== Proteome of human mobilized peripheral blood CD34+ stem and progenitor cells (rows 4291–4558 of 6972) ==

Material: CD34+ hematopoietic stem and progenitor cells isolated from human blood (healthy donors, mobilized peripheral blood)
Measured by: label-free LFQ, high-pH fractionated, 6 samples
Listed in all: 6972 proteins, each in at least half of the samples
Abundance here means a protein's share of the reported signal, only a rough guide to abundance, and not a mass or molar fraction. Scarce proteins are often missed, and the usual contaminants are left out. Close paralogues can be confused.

STK3 | 17 ppm
XYLB | 17 ppm
NSUN4 | 17 ppm
FANCD2 | 17 ppm
VARS2 | 17 ppm
ZNF618 | 17 ppm
MAFK | 17 ppm
AKAP1 | 17 ppm
CLCN7 | 17 ppm
THEM6 | 17 ppm
EIF1AD | 17 ppm
TAOK2 | 17 ppm
TIMM29 | 17 ppm
ZNF706 | 17 ppm
CEP152 | 17 ppm
IGLL5/IGLC1 | 17 ppm
GTPBP6 | 17 ppm
ACP6 | 17 ppm
TSPYL5 | 17 ppm
CSNK1D | 17 ppm
ALG1 | 17 ppm
ENG | 17 ppm
UTP25 | 17 ppm
PIP4K2C | 17 ppm
TAF5L | 17 ppm
RFXAP | 17 ppm
CRABP1 | 17 ppm
DUS1L | 17 ppm
THAP11 | 17 ppm
MRPL24 | 17 ppm
PNO1 | 17 ppm
PCBD2 | 17 ppm
NCEH1 | 17 ppm
PPM1H | 17 ppm
EXD2 | 17 ppm
DNAJB12 | 17 ppm
RIOX2 | 16 ppm
PSMB5 | 16 ppm
HMGN3 | 16 ppm
GRSF1 | 16 ppm
PCYOX1L | 16 ppm
IRF3 | 16 ppm
DCP1B | 16 ppm
ME3 | 16 ppm
DOP1B | 16 ppm
PYGM | 16 ppm
ZNF808 | 16 ppm
NAV1 | 16 ppm
ZNF217 | 16 ppm
LYST | 16 ppm
RP2 | 16 ppm
ARSB | 16 ppm
DGCR8 | 16 ppm
SHC1 | 16 ppm
BNIP1 | 16 ppm
SNIP1 | 16 ppm
GPHN | 16 ppm
LRCH2 | 16 ppm
MFN1 | 16 ppm
TNIP2 | 16 ppm
ZBTB14 | 16 ppm
SIRT2 | 16 ppm
DVL2 | 16 ppm
TTC14 | 16 ppm
HECA | 16 ppm
UBE3C | 16 ppm
ABRAXAS1 | 16 ppm
SLC16A1 | 16 ppm
ACOT8 | 16 ppm
BORCS5 | 16 ppm
COBLL1 | 16 ppm
PRRC2B | 16 ppm
MED16 | 16 ppm
CEP128 | 16 ppm
BLOC1S4 | 16 ppm
WDR55 | 16 ppm
HERC1 | 16 ppm
GPN1 | 16 ppm
NME4 | 16 ppm
FAM98A | 16 ppm
SYVN1 | 16 ppm
MROH1 | 16 ppm
QRSL1 | 16 ppm
SPC24 | 16 ppm
LGALS3BP | 16 ppm
POLG2 | 16 ppm
PLCL2 | 16 ppm
AP2S1 | 16 ppm
TCEAL4 | 16 ppm
PNKD | 16 ppm
ZC3H7B | 16 ppm
IRF2BPL | 16 ppm
DHX40 | 16 ppm
BCL7A | 16 ppm
FAM120C | 16 ppm
MRPS6 | 16 ppm
HSPA13 | 16 ppm
CYP20A1 | 16 ppm
TANGO2 | 16 ppm
PIR | 16 ppm
KEAP1 | 16 ppm
SIKE1 | 16 ppm
GNA15 | 16 ppm
PAWR | 16 ppm
CCDC90B | 16 ppm
ZNF516 | 16 ppm
PBX2 | 16 ppm
GNAI1 | 16 ppm
TATDN3 | 16 ppm
WDR4 | 16 ppm
RAB31 | 16 ppm
ZBED1 | 16 ppm
ANAPC5 | 16 ppm
GTF2H3 | 16 ppm
ZMYND11 | 16 ppm
GM2A | 16 ppm
FAM3C | 16 ppm
KIN | 16 ppm
PIK3CB | 16 ppm
DNAJC21 | 16 ppm
PHF23 | 16 ppm
TMED4 | 16 ppm
ALS2 | 16 ppm
TMLHE | 16 ppm
CPD | 16 ppm
EARS2 | 16 ppm
MED21 | 16 ppm
MTR | 16 ppm
IMP3 | 16 ppm
RBM4B | 16 ppm
TSPO | 16 ppm
NCAPD3 | 16 ppm
ZNFX1 | 16 ppm
NTHL1 | 16 ppm
GPATCH1 | 16 ppm
ATL2 | 16 ppm
WDR24 | 16 ppm
ZBTB7A | 16 ppm
UFSP2 | 16 ppm
NYNRIN | 16 ppm
SLU7 | 16 ppm
PARP12 | 16 ppm
PGM2L1 | 15 ppm
NUDT19 | 15 ppm
RUSF1 | 15 ppm
NAIP | 15 ppm
MBD4 | 15 ppm
HLA-DMB | 15 ppm
GIMAP2 | 15 ppm
MAST4 | 15 ppm
NPAT | 15 ppm
CASC3 | 15 ppm
RAVER2 | 15 ppm
MON2 | 15 ppm
ARHGEF40 | 15 ppm
BRAP | 15 ppm
CETN3 | 15 ppm
MEF2D | 15 ppm
ELMOD2 | 15 ppm
GLE1 | 15 ppm
CHURC1 | 15 ppm
EPHX2 | 15 ppm
APOBEC3C | 15 ppm
GINS3 | 15 ppm
ITGB1BP1 | 15 ppm
PGRMC1 | 15 ppm
FAM120B | 15 ppm
GCFC2 | 15 ppm
CYB5A | 15 ppm
RAB5A | 15 ppm
OS9 | 15 ppm
ARNT | 15 ppm
KANSL3 | 15 ppm
PHF8 | 15 ppm
RALGAPA2 | 15 ppm
HMGA2 | 15 ppm
MPP7 | 15 ppm
CCDC137 | 15 ppm
TGFB1 | 15 ppm
KRAS | 15 ppm
PHACTR4 | 15 ppm
SIRT3 | 15 ppm
RAB44 | 15 ppm
TADA2B | 15 ppm
SYF2 | 15 ppm
KDM5B | 15 ppm
SPCS3 | 15 ppm
CYB5R4 | 15 ppm
KDM6A | 15 ppm
LRRC41 | 15 ppm
GEMIN2 | 15 ppm
PHAX | 15 ppm
MRPL42 | 15 ppm
APOBEC3G | 15 ppm
TFAP4 | 15 ppm
MRPL41 | 15 ppm
BAZ2B | 15 ppm
UBL7 | 15 ppm
SORBS1 | 15 ppm
ISCA2 | 15 ppm
PIGK | 15 ppm
ZNF521 | 15 ppm
CARD6 | 15 ppm
SIGLEC9 | 15 ppm
FNTB | 15 ppm
RALBP1 | 15 ppm
CXorf38 | 15 ppm
LDAH | 15 ppm
CIT | 15 ppm
MED22 | 15 ppm
IFIH1 | 15 ppm
NSMAF | 15 ppm
PRPF18 | 15 ppm
TOR1A | 15 ppm
PIK3R2 | 15 ppm
MAP4K5 | 15 ppm
MEN1 | 15 ppm
CCDC71L | 15 ppm
GOSR2 | 15 ppm
MARS2 | 15 ppm
BEND3 | 15 ppm
ATF2 | 15 ppm
CTSW | 15 ppm
TTC5 | 15 ppm
EEPD1 | 15 ppm
SEPHS2 | 15 ppm
FXN | 15 ppm
C11orf68 | 15 ppm
KANK2 | 15 ppm
ACP2 | 15 ppm
COMMD5 | 15 ppm
MKRN2 | 15 ppm
ZNF184 | 15 ppm
CACTIN | 15 ppm
FNDC1 | 15 ppm
RELCH | 14 ppm
RUNX2 | 14 ppm
TCIRG1 | 14 ppm
FCGR2A | 14 ppm
FAM118B | 14 ppm
MTMR1 | 14 ppm
PFKFB2 | 14 ppm
AKT2 | 14 ppm
USF1 | 14 ppm
KIF13A | 14 ppm
MAP3K5 | 14 ppm
COG6 | 14 ppm
TRAF6 | 14 ppm
LANCL2 | 14 ppm
TRUB1 | 14 ppm
IFT172 | 14 ppm
BCL2 | 14 ppm
HERC5 | 14 ppm
IRF9 | 14 ppm
CCDC174 | 14 ppm
BANP | 14 ppm
TMEM245 | 14 ppm
EHD3 | 14 ppm
C19orf47 | 14 ppm
NKIRAS2 | 14 ppm
RAI14 | 14 ppm
TBC1D17 | 14 ppm
TNKS1BP1 | 14 ppm
NCOA6 | 14 ppm
IKBIP | 14 ppm
ERCC1 | 14 ppm
PARG | 14 ppm
SLC38A2 | 14 ppm